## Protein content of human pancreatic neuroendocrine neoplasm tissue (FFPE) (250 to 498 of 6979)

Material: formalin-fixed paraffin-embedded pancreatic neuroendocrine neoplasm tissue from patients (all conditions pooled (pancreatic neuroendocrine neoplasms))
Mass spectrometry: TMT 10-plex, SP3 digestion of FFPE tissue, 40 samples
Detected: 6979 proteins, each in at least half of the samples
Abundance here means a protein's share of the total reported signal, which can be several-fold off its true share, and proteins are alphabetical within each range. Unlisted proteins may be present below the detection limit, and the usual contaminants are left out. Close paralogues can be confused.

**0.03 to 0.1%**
A2M
ACADVL
ACAT1
ACIN1
ACO1
ACTR2
AHCY
AK2
AKR1A1
AKR1B1
AKR7A2
ANP32A
ANXA1
ANXA4
ANXA7
AP1B1
AP2A1
APOB
ARCN1
ARFGEF3
ARHGDIA
ARPC2
ASPN
ATP2A3
ATP2B1
ATP6V1A
ATP6V1B2
BCAM
CALM1
CAPN1
CAST
CCAR2
CCT3
CCT4
CCT6A
CFH
CIRBP
COPA
COPB2
CORO1A
CORO1B
COX5B
CP
CRYZ
CS
CTNND1
DARS1
DCPS
DDB1
DDX3X
DDX5
DHX15
DLST
DNM1L
DNM2
ECH1
EIF3C
EIF4A1
EIF4B
EIF4G1
EIF5A
ENO2
EPB41L2
EPB41L3
ERP44
ESYT1
ETFA
ETFB
FAM120A
FARSB
FBLN5
FKBP4
FLNC
FUBP1
GAA
GARS1
GCN1
GDI2
GLG1
GLOD4
GOLGB1
GOT2
GPD2
GSR
GSS
GTF2I
H1-0
H2AC4
H2AX
HADHA
HBD
HEXB
HMGB1
HMGN1
HMGN2
HNRNPD
HNRNPDL
HNRNPH3
HNRNPR
HNRNPUL1
HSD17B10
HUWE1
IDH2
IGHG2
IGHM
IGLC2
ITGA1
ITGB1
KHDRBS1
KIF5B
LAMA4
LARS1
LGALS1
LGALS3BP
LIMA1
LMAN1
LONP1
LRBA
LRP1
LTBP2
MACROH2A1
MACROH2A2
MAOA
MAOB
MAP2
MAPRE1
MECP2
MIA3
MTDH
MTHFD1
MYL12B
MYO18A
MYO1C
MYO1D
MYOF
NES
NHERF1
NID1
NID2
NME2
NPEPPS
OGDH
PA2G4
PARP1
PCBP1
PCK2
PFKL
PGM1
PHB1
PHPT1
PITRM1
PLS3
PPP1R12A
PRDX5
PRDX6
PRKAR2A
PSIP1
PSMA1
PSMA2
PSMA3
PSMC6
PSMD1
PSMD2
PSMD3
PSME1
PSME2
PTBP1
PTMS
PURA
QDPR
RAB11B
RAB7A
RACK1
RAN
RBM14
RDX
RHOA
RNH1
RPL10
RPL12
RPL13
RPL18A
RPL23A
RPL24
RPL31
RPLP0
RPS11
RPS16
RPS19
RPS6
RPS7
RPS9
RTN1
RTRAF
SARS1
SART3
SCG2
SCG3
SCRN1
SEPTIN2
SF3B2
SF3B3
SH3BGRL
SLC25A5
SMC1A
SMC3
SNRNP200
SNRNP70
SP100
SRRT
SRSF1
SRSF3
SRSF6
SSB
ST13
STMN1
SYNCRIP
TAF15
TAGLN2
TARS1
TBCA
TCOF1
TGM2
THRAP3
TJP1
TJP2
TMED2
TMSB4X
TP53BP1
TPP1
TPPP3
TUFM
UBA2
UBA6
UBE2N
UCHL1
UFL1
UGGT1
UGP2
UQCRC1
UQCRC2
USO1
USP5
UTRN
VARS1
VCAN
VDAC1
VGF
VTN